nnt NAD(P) transhydrogenase, mitochondrial, Danio rerio

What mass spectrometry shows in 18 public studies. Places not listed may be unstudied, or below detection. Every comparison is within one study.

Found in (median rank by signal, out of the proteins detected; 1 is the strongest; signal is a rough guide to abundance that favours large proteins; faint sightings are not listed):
- ventricle; #31 of 5000 (1 study)
- atrium; #42 of 5300 (1 study)
- sperm; #43 of 4700 (1 study)
- larva; #44 of 1300 (1 study)
- heart; #52 of 1200 (1 study)
- PAC2 cells; #150 of 6400 (1 study)
- eye; #98 of 1700 (2 studies, 76 to 120)
- heart ventricle; #57 of 440 (1 study)
- heart atrium; #86 of 830 (1 study)
- larval trunk; #260 of 5700 (1 study)
- embryo; #280 of 2700 (2 studies, 140 to 420)
- testis; #190 of 1100 (1 study)
- tectum and habenula; #220 of 720 (1 study)
- liver; #540 of 3000 (2 studies, 350 to 730)
- endothelial cells; #450 of 2000 (1 study)
- medulla oblongata; #260 of 580 (1 study)
- telencephalon; #340 of 700 (1 study)

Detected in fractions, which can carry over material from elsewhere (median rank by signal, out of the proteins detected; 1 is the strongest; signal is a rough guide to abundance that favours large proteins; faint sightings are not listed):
- retina photoreceptors, outer segments; #18 of 1000 (1 study)
- heart ventricle, half-decellularized extracellular matrix; #41 of 370 (1 study)
- skeletal muscle, mitochondria; #74 of 1100 (1 study)
- heart ventricle, decellularized extracellular matrix; #50 of 360 (1 study)
- brain, myelin; #95 of 480 (1 study)

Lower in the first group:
- bbs1 knockout vs wild type [whole eyes of adult zebrafish]: 2.1× (n=4)

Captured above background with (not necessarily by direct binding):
- half-decellularized vs native whole ventricles [ventricles of adult zebrafish hearts]: 1.8× (n=3)